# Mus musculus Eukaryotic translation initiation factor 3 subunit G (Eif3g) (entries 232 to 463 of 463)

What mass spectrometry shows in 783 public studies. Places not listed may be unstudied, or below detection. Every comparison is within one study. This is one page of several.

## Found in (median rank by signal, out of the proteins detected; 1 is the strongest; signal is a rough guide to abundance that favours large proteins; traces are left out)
  left ventricle: rank 1400 of 4800 (5 studies, 1000 to 1800)
  cortical cultures: rank 1300 of 4200 (1 study)
  muscle: rank 1200 of 3500 (2 studies, 1100 to 1200)
  4-cell embryo: rank 1200 of 3600 (2 studies, 980 to 1400)
  lacrimal gland: rank 760 of 1500 (1 study)
  gastric epithelial cells: rank 1300 of 4400 (1 study)
  hippocampal neurons: rank 1700 of 7300 (2 studies, 1600 to 1800)
  lung: rank 1500 of 5700 (19 studies, middle half 1300 to 1700)
  kidney: rank 1500 of 5200 (23 studies, middle half 1300 to 1700)
  colon epithelial cells: rank 1400 of 4700 (5 studies, 400 to 2000)
  small intestine epithelium: rank 1300 of 4200 (2 studies, 810 to 1900)
  right ventricle: rank 1400 of 4900 (3 studies, 1200 to 1700)
  glomerular endothelial cells: rank 1300 of 4000 (1 study)
  late 1-cell embryo: rank 1500 of 5200 (2 studies)
  cortico-hippocampal neurons: rank 1300 of 3800 (1 study)
  8-cell embryo: rank 1000 of 2400 (3 studies, 780 to 1100)
  splenic CD4+ T cells: rank 860 of 1700 (1 study)
  liver endothelial cells: rank 1300 of 4100 (1 study)
  hepatocytes: rank 1300 of 3900 (5 studies, 450 to 1500)
  sublingual gland: rank 1300 of 3900 (1 study)
  sciatic nerve: rank 1600 of 5500 (6 studies, 1100 to 2400)
  aorta: rank 1400 of 4400 (3 studies, 1200 to 1700)
  peritoneal mast cells: rank 1500 of 4700 (1 study)
  ileum: rank 860 of 1600 (3 studies, 630 to 1100)
  nucleus accumbens: rank 1600 of 5400 (1 study)
  brown adipose tissue: rank 1500 of 4700 (8 studies, middle half 1200 to 1700)
  colon secretory progenitor cells: rank 730 of 1100 (1 study)
  Y1 cells: rank 1300 of 3400 (1 study)
  skin: rank 1100 of 2600 (4 studies, 890 to 1700)
  superior mesenteric artery: rank 1100 of 2400 (1 study)
  1-cell embryo: rank 1100 of 2500 (1 study)
  heart: rank 1400 of 4100 (27 studies, middle half 1200 to 1800)
  skeletal muscle: rank 1300 of 3300 (15 studies, middle half 960 to 1400)
  frontal cortex: rank 1700 of 5400 (2 studies, 1400 to 1900)
  soleus muscle: rank 1500 of 4500 (6 studies, 570 to 1800)
  peripheral nerve: rank 1200 of 2900 (1 study)
  middle cerebral artery: rank 750 of 1100 (1 study)
  hypothalamus: rank 1800 of 6200 (6 studies, 1100 to 2600)
  oocytes and preimplantation embryos: rank 1200 of 2600 (1 study)
  hematopoietic stem cells: rank 920 of 1500 (3 studies, 440 to 1100)
  colon enterocytes: rank 910 of 1500 (1 study)
  diaphragm: rank 1900 of 6100 (1 study)
  oocytes: rank 1100 of 2000 (7 studies, 320 to 1300)
  intestinal epithelial cells: rank 2000 of 7300 (1 study)
  brain endothelial cells: rank 1600 of 4300 (5 studies, 490 to 2400)
  TtT/GF cells: rank 1100 of 2000 (1 study)
  synovial fluid cells: rank 1300 of 3100 (1 study)
  preosteoclasts: rank 1800 of 5600 (1 study)
  retina: rank 1600 of 4500 (12 studies, middle half 1400 to 2000)
  reprogrammed hepatocytes: rank 1500 of 3800 (1 study)
  bone marrow-derived macrophages (Mus musculus with Mycobacterium avium): rank 1100 of 2100 (1 study)
  neural retina: rank 2000 of 6200 (2 studies, 1700 to 2200)
  cerebellum: rank 1700 of 4500 (10 studies, middle half 1500 to 2000)
  EpH4 cells: rank 1100 of 1800 (1 study)
  prostate: rank 1400 of 3100 (2 studies, 1200 to 1500)
  brain: rank 1800 of 5100 (39 studies, middle half 1400 to 2100)
  striatum: rank 1800 of 5400 (8 studies, middle half 1400 to 2200)
  astrocytes: rank 2100 of 6800 (2 studies, 1700 to 2400)
  liver-recruited macrophages: rank 1700 of 4600 (1 study)
  mesangial cells: rank 1500 of 3500 (1 study)
  colonic mucus: rank 1000 of 1500 (1 study)
  rectus femoris muscle: rank 1300 of 2700 (1 study)
  kidney tubules: rank 2000 of 6100 (2 studies, 1700 to 2300)
  lung neutrophils: rank 1600 of 4000 (2 studies, 1000 to 2300)
  cerebral cortex: rank 1900 of 5600 (12 studies, middle half 1500 to 2100)
  brainstem: rank 1800 of 5000 (2 studies, 1600 to 2100)
  hippocampus: rank 1800 of 4700 (34 studies, middle half 1600 to 2200)
  2-cell embryo: rank 1300 of 2200 (1 study)
  circle of Willis: rank 1700 of 4000 (1 study)
  saliva: rank 1400 of 2700 (1 study)
  sperm: rank 1800 of 4200 (3 studies, 1800 to 2200)
  blood plasma: rank 1400 of 2400 (1 study)
  calvaria: rank 1900 of 4600 (1 study)
  spinal cord: rank 1600 of 3400 (4 studies, 1500 to 2300)
  tibialis anterior muscle: rank 1500 of 3000 (1 study)
  mIMCD-3 cells: rank 2000 of 5100 (2 studies, 770 to 3300)
  aortic root: rank 1400 of 2400 (1 study)
  thoracic aorta: rank 2600 of 7900 (1 study)
  corpus callosum: rank 2200 of 5100 (2 studies, 2000 to 2300)
  cortical thymic epithelial cells: rank 1700 of 2900 (1 study)
  colon epithelium (Mus musculus with Citrobacter rodentium): rank 2500 of 6300 (1 study)
  intestinal crypts: rank 1900 of 3800 (2 studies, 1700 to 2100)
  prefrontal cortex: rank 2400 of 5600 (4 studies, 1700 to 2600)
  kidney (Mus musculus with Mouse kidney parvovirus): rank 1500 of 2100 (1 study)
  alveolar type 2 cells: rank 2000 of 3700 (1 study)
  cerebrospinal fluid: rank 1800 of 2800 (1 study)
  cortex: rank 2400 of 4200 (3 studies, 1300 to 4200)
  mixed forebrain culture: rank 2200 of 3300 (1 study)
  mammary xenograft tumor (Homo sapiens with Mus musculus): rank 3700 of 8100 (1 study)

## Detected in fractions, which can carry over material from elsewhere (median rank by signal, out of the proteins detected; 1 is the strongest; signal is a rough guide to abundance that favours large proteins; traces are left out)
  J774 macrophages, light membranes: rank 140 of 3100 (1 study)
  cancer-associated fibroblasts, culture medium: rank 170 of 3400 (1 study)
  neocortex, 80S ribosomes: rank 140 of 2200 (1 study)
  tail tendon, soluble fraction: rank 160 of 2600 (1 study)
  macrophages, ribosomes: rank 160 of 1400 (1 study)
  MC38 cells, culture medium: rank 190 of 1800 (1 study)
  hepatic stellate cells, cytosol: rank 320 of 3100 (1 study)
  testis, 80S ribosomes: rank 210 of 1300 (1 study)
  pancreas, peptide fraction (molecular weight cut-off filtrate): rank 130 of 510 (1 study)
  embryonic stem cells, ribosome-associated proteins: rank 170 of 730 (1 study)
  neocortex, polysomes: rank 280 of 2000 (1 study)
  embryonic tissues, ribosomes: rank 160 of 570 (1 study)
  mesothelial cells, cytosol: rank 440 of 4200 (1 study)
  cortical neurons, membranes: rank 320 of 1900 (1 study)
  prostate dorsolateral lobe, extracellular matrix: rank 270 of 1200 (1 study)
  embryonic stem cells, cytosol: rank 460 of 3300 (1 study)
  brain microvessels, microvascular fragments: rank 780 of 9100 (1 study)
  kidney, nuclear extract: rank 700 of 7200 (1 study)
  C2C12 cells, cytoplasm: rank 720 of 6900 (1 study)
  bone marrow, cytoplasm: rank 730 of 7300 (1 study)
  liver, nuclear extract: rank 720 of 6500 (1 study)
  astrocytes, culture medium: rank 520 of 3400 (1 study)
  small intestinal epithelial cells, cytosol: rank 640 of 4900 (1 study)
  frontal cortex, synaptosomes: rank 510 of 3000 (1 study)
  stem cells, chromatin: rank 610 of 4300 (1 study)
  embryonic stem cells, nucleus: rank 700 of 5400 (2 studies, 600 to 810)
  MH-S cells, extracellular vesicles: rank 660 of 4300 (1 study)
  embryonic fibroblasts, membranes: rank 690 of 3700 (1 study)
  SCLC cells, extracellular vesicles: rank 560 of 2300 (1 study)
  iKras PDAC cells, RNA-bound proteins (OOPS interface): rank 580 of 2200 (1 study)
  liver, post-nuclear supernatant: rank 770 of 3800 (1 study)
  GT1-7 cells, mitochondria: rank 750 of 3400 (1 study)
  pachytene/diplotene/diakinesis spermatocytes, chromatin: rank 580 of 2000 (1 study)
  lung, nuclear extract: rank 1100 of 7400 (1 study)
  cerebral cortex, cytosol: rank 1200 of 8200 (1 study)
  iKras PDAC cells, OOPS organic phase: rank 690 of 2600 (1 study)
  cortical cultures, culture medium (Mus musculus with Human alphaherpesvirus 1): rank 690 of 2600 (1 study)
  bone marrow neutrophils, neutrophil extracellular traps: rank 960 of 4600 (1 study)
  hippocampus, cytosol: rank 1200 of 7800 (1 study)
  primary hepatocytes, culture medium: rank 750 of 2900 (1 study)
  bone marrow neutrophils, neutrophil extracellular traps (Mus musculus with SFTS virus): rank 960 of 4200 (1 study)
  gastrocnemius muscle, soluble fraction: rank 990 of 4300 (1 study)
  pancreas, soluble fraction: rank 960 of 4000 (1 study)
  brain, nucleus: rank 840 of 3100 (1 study)
  hepatic stellate cells, membranes: rank 940 of 3900 (1 study)
  liver, cytoplasm: rank 1200 of 6600 (1 study)
  heart left ventricle, soluble fraction: rank 960 of 3800 (1 study)
  GT1-7 cells, light organelle pellet: rank 930 of 3500 (1 study)
  retina photoreceptor segments, photoreceptor segments: rank 870 of 3000 (1 study)
  primary myoblasts, cytoplasm: rank 980 of 3800 (1 study)
  embryonic stem cells, mitotic chromosomes: rank 900 of 3100 (1 study)
  cortical neuron soma, soma: rank 1300 of 5800 (1 study)
  gonadal white adipocytes, culture medium: rank 1400 of 6900 (1 study)
  epiblast stem cells, chromatin: rank 1100 of 4000 (1 study)
  C2C12 cells, nucleus: rank 1500 of 5800 (1 study)
  mesothelial cells, membranes: rank 1600 of 6000 (1 study)
  bone marrow, membranes: rank 1900 of 8500 (1 study)
  small intestinal epithelial cells, membranes: rank 1800 of 6400 (1 study)

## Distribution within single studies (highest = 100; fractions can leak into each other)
  blastocyst 100, morula 76, germinal vesicle oocytes 37, 4-cell embryo 28, down to 8-cell embryo 25
  blastocyst 100, morula 81, 8-cell embryo 63, MII oocytes 49, down to late 1-cell embryo 42
  BV-2 cells 100, cultured microglia 69, microglia 30
  liver 100, kidney 74, brain 53
  liver 100, bone marrow 72, small intestine 65, kidney 65, down to lung 28
  dorsal root ganglion 100, paw skin 67, sciatic nerve 55, dorsal spinal cord 43
  fractions of neural stem cells: cytosol 100, whole 59, nucleus 15
  fractions of 4T1 cells: large extracellular vesicles 100, blebbisomes 93, 2800 g pellet 65, small extracellular vesicles 45, down to motile vesicles 17

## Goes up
  LPS + IL-4 stimulation vs naive, in primary B cells from mouse lymph nodes, activated in culture: 2.8× (n=3)
  activated vs naive, in primary B cells from mouse lymph nodes: 3.5× (n=3)
  LPS and IL-4 (24 h) vs naive, in CD19+ B cells sorted from lymph nodes of adult C57BL/6 mice: 3× (n=3)
  anti-CD40 (40 h) vs naive, in B cells purified from lymph nodes of adult C57BL/6 mice: 1.9× (n=3)
  anti-CD40 + IL-4 (40 h) vs naive, in B cells purified from lymph nodes of adult C57BL/6 mice: 2.2× (n=3)
  anti-IgM (40 h) vs naive, in B cells purified from lymph nodes of adult C57BL/6 mice: 2.9× (n=3)
  anti-IgM + anti-CD40 (40 h) vs naive, in B cells purified from lymph nodes of adult C57BL/6 mice: 2.9× (n=3); this study has 2 more such comparisons
  blastocyst vs full-grown oocyte, in blastocysts from C57BL/6J female x PWK/PhJ male mice, cultured in vitro from 8-cell embryos vs full-grown oocytes of C57BL/6J female mice: 2.6× (n=2)
  24 h anti-CD3/CD28 activation vs resting, wild type, in naive CD4 T cells sorted from lymph nodes of mice: 2.5× (n=3)
  neonatal vs normal-hearing adult, in cochleae of male BALB/c mice vs cochleae of adult male BALB/c mice: 1.8× (n=3)
  RAPIDASH eluate vs sucrose cushion pellet, in ribosome-associated proteins enriched by RAPIDASH from mouse E14 embryonic stem cells vs ribosome-containing sucrose cushion pellet from mouse E14 embryonic stem cells: 1.6× (n=3)
  4 weeks high-fat diet then 4 weeks chow vs 8 weeks regular chow, in epididymal visceral white adipose tissue of mice: 2.1× (n=5)
  Bud23 knockout (Mck-Cre) vs Cre-negative littermate control, in hearts of 26-day-old Bud23 fl/fl mice: 1.7× (n=3)
  heterozygous Chchd10 mutant knock-in vs wild type, in heart tissue of mice: 1.9× (n=4)
  cardiac-specific Cox10 knockout vs wild type, in heart of young mice: 1.4× (n=5)
  DEN-induced tumor vs nontumor tissue of DEN-treated mice, in mitochondria isolated from liver of adult C3H/HeJ mice: 6.9× (n=9)
  morula vs 8-cell embryo, in mouse oocytes and pre-implantation embryos, zona pellucida removed: 3× (n=2)
  24 h activation with anti-CD3/CD28 vs resting, young mice, in naive CD4+ T cells purified from spleens of mice: 2.2× (n=3)
  IFN-γ activation vs resting, in phagosomes isolated from RAW264.7 mouse macrophages: 1.8× (n=3)
  corneal abrasion (18 h) vs basal, in Pax6+/- mutant mice, in tears of adult female mice: 4.3× (n=5)

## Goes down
  rapamycin vs no rapamycin, both with anti-IgM + anti-CD40 + IL-4, in primary B cells from mouse lymph nodes, activated in culture: 1.7× (n=3)
  MYCi361 vs untreated, both activated, in primary B cells from mouse lymph nodes: 1.6× (n=3)
  quizartinib (24 h) vs untreated, in mouse Ba/F3 cells expressing FLT3-ITD with the insertion in the juxtamembrane domain: 1.6× (n=4)
  quizartinib (24 h) vs untreated, in mouse Ba/F3 cells expressing FLT3-ITD with the insertion in the tyrosine kinase domain: 2× (n=4)
  12 weeks high-fat diet vs chow diet, in wild type, in brown adipose tissue of mice: 1.7× (n=4)
  CYLD-deficient vs wild-type, day 3 of reprogramming, in mouse embryonic fibroblasts and early iPSC colonies during reprogramming with Yamanaka factors: 1.8× (n=3)
  CYLD-deficient vs wild-type, day 4 of reprogramming, in mouse embryonic fibroblasts and early iPSC colonies during reprogramming with Yamanaka factors: 1.8× (n=3)
  day 4 neutrophils vs day 0 progenitors, control cells, in neutrophils differentiated from mouse Hoxb8 cells for 4 days vs mouse Hoxb8 cell-derived progenitors, before differentiation: 2× (n=3)
  DMXAA (4 h) vs DMSO, in serum-free conditioned medium of mouse RAW264.7 macrophage cells: 1.9× (n=3)
  14-week-old vs 4-week-old females, in sciatic nerve of C57BL/6J mice: 1.5× (n=3)
  old vs young, in back skin of mice: 1.8× (n=4)
  zygotene vs leptotene spermatocytes, in sorted male germ cells from mouse testis: 1.8× (n=3)

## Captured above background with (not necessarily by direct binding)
  astrocyte TurboID pull-down vs tdTomato control pull-down, both PBS-injected, in streptavidin pull-downs of biotinylated proteins from cortex of adult mice with astrocyte-specific AAV expression: 2.7× (n=3)
  anti-EZH2 pull-down vs IgG control, in immunoprecipitates from the cytoplasmic fraction of mouse B16 melanoma cells: quantified only in EZH2 IP (n=3)
  anti-RBM5 rabbit antibody pull-down vs no-antibody control, wild type, in brain tissue of wild-type and R6/2 Huntington's disease model mice, co-immunoprecipitation: quantified only in WT RBM5 rabbit Ab (n=4)
  UV cross-linked vs non-cross-linked, wild type, in RNA-bound peptides from brain cells of 12-week-old wild-type and R6/2 Huntington's disease model mice: 49× (n=5)
  UV cross-linked vs non-cross-linked, R6/2 model, in RNA-bound peptides from brain cells of 12-week-old wild-type and R6/2 Huntington's disease model mice: 32× (n=5)
  anti-MYT1L pull-down vs IgG control, in wild-type mice, in immunoprecipitates from brain hemispheres of newborn (P0) mice: quantified only in WT MYT1L IP (n=3)
  anti-MYT1L pull-down vs IgG control, in heterozygous Myt1l mutant mice, in immunoprecipitates from brain hemispheres of newborn (P0) mice: quantified only in HET MYT1L IP (n=3)
  anti-MYT1L pull-down vs IgG control, in homozygous Myt1l mutant mice, in immunoprecipitates from brain hemispheres of newborn (P0) mice: quantified only in HOM MYT1L IP (n=3)
  Advillin-Cre TurboID vs Cre-negative control, both given biotin water, in streptavidin pull-downs from L3-L5 dorsal root ganglia of adult mice fed biotin water: 5.4× (n=8)
  BirA*-Roquin-1 pull-down vs BirA* alone, in streptavidin pull-downs of BirA*-fusion proximity labeling in mouse embryonic fibroblasts (MEFs): 2× (n=4)
  FLAG-Eif4a2 isoform 1 pull-down vs empty FLAG vector, in anti-FLAG pull-downs from Eif4a2-knockout mouse embryonic stem cells: 20× (n=3)
  anti-TPR IP vs control rabbit serum IP, in immunoprecipitates from wild-type E16.5 foetal testes of mice: 2.6× (n=3)
  UV-crosslinked vs non-crosslinked oligo-dT pull-down, normoxia, in oligo-dT pull-downs of mRNA-bound proteins from mouse mIMCD-3 cells: 3.5× (n=4)
  UV-crosslinked vs non-crosslinked oligo-dT pull-down, hypoxia, in oligo-dT pull-downs of mRNA-bound proteins from mouse mIMCD-3 cells: quantified only in hypoxia crosslinked (n=3)
  APEX2-CCNF biotinylation with biotin-phenol vs without biotin-phenol, in streptavidin pull-downs from mouse N2a cells stably expressing myc-APEX2-CCNF: quantified only in with biotin-phenol (n=3)
  5' cap ssRNA vs 5' hydroxyl ssRNA, in nucleic acid affinity pull-downs from lysates of mouse RAW 264.7 macrophages: 3.7× (n=4)
  5' cap0 ssRNA vs 5' hydroxyl ssRNA, in nucleic acid affinity pull-downs from lysates of mouse RAW 264.7 macrophages: 56× (n=4)
  5' cap1 ssRNA vs 5' hydroxyl ssRNA, in nucleic acid affinity pull-downs from lysates of mouse RAW 264.7 macrophages: 24× (n=4)

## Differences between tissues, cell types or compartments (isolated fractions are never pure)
  MoVes vs small EVs, in extracellular vesicles from mouse 4T1 breast cancer cells: 2.3× lower (n=3)
  MoVes vs large EVs, in extracellular vesicles from mouse 4T1 breast cancer cells: 6.7× lower (n=3)
  isolated brain endothelial cells vs full brain tissue, in Mus musculus: 1.8× higher (n=4)
  dorsal spinal cord vs dorsal root ganglia, in Mus musculus: 2.2× lower (n=6)
  kidney vs brain, in Mus musculus: 1.4× higher (n=2)
  liver vs kidney, in Mus musculus: 1.7× higher (n=4)
  liver vs brain, in Mus musculus: 1.5× higher (n=2)
  liver vs brain, in Mus musculus: 1.9× higher (n=2)
  lung vs liver, ZT7, in Mus musculus nuclear extract: 2.5× lower (n=3)
  nucleus vs whole cell input, in mouse neural stem cells: 3.9× lower (n=4)
  nucleus vs cytosol, in mouse neural stem cells: 6.7× lower (n=4)
  preCFU-E vs preMegE, both wild type, in Mus musculus: 1.5× higher (n=3)
  epithelial cell-enriched fraction vs whole jejunum tissue, in Mus musculus: 1.5× lower (n=9)
  TIS vs parental cell lysate, in Mus musculus T-cell blasts: 5× lower (n=3)
  exosomes vs parental cell lysate, in Mus musculus T-cell blasts: 9.4× lower (n=3)
  TIS vs parental cell lysate, in Mus musculus T-cell blasts: 6.8× lower (n=3)
  exosomes vs parental cell lysate, in Mus musculus T-cell blasts: 2.7× lower (n=3)

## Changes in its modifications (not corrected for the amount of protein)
  S11 phosphorylation (Q9Z1D1): 4OHT induction of cRAF-ErT2 (2 h) vs non-induced, both with DMSO, in Erk1-knockout, Erk2-null mouse embryonic stem cells expressing analogue-sensitive Erk2 Q103A and inducible cRAF-ErT2: 2.6× higher (n=3)
  S264 phosphorylation (Q9Z1D1): chronic insulin vs untreated, both insulin-stimulated, in mouse 3T3-L1 adipocytes differentiated in culture: 1.8× higher (n=4)
  S42 phosphorylation (Q9Z1D1): chronic insulin vs untreated, both insulin-stimulated, in mouse 3T3-L1 adipocytes differentiated in culture: 1.6× higher (n=4)
  S42 phosphorylation (Q9Z1D1): JAK2 V617F vs wild-type JAK2, both untreated, in mouse Ba/F3 pro-B cells expressing JAK2: 1.6× higher (n=4)
  S42 phosphorylation (Q9Z1D1): EPO vs untreated, wild-type JAK2, in mouse Ba/F3 pro-B cells expressing JAK2: 1.5× lower (n=4)
  S42 phosphorylation (Q9Z1D1): 32 °C vs 37 °C, both in 350 mOsm/l medium, in quiescent primary lung fibroblasts from mice, grown to confluence in culture: 1.4× higher (n=2)
  T41 phosphorylation (Q9Z1D1): JAK2 V617F vs wild-type JAK2, both untreated, in mouse Ba/F3 pro-B cells expressing JAK2: 1.7× higher (n=4)
  T41 phosphorylation (Q9Z1D1): EPO vs untreated, wild-type JAK2, in mouse Ba/F3 pro-B cells expressing JAK2: 1.9× lower (n=4)
  T41 phosphorylation (Q9Z1D1): 72 h of epiblast-like cell induction vs untreated, in mouse embryonic stem cells (E14TG2a) differentiated towards epiblast-like cells: 2.5× higher (n=4)
  Y70 phosphotyrosine (Q9Z1D1): Fgfr2 lacking exon 18 vs full-length Fgfr2, in mouse NMuMG mammary epithelial cells stably expressing the indicated construct: 1.6× higher (n=3)